Title: 4-hydroxy-4-methyl-2-oxoglutarate aldolase (Os02g0762100) in Oryza sativa

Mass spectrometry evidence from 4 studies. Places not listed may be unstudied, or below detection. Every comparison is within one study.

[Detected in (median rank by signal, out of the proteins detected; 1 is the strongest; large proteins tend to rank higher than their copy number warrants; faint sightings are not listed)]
• seedling: rank 1300 of 4200 (1 study)
• leaf: rank 2100 of 8200 (2 studies, 570 to 3700)
• shoot (Oryza sativa with Rhizoctonia solani): rank 1900 of 4300 (1 study)
• shoot: rank 1900 of 4300 (1 study)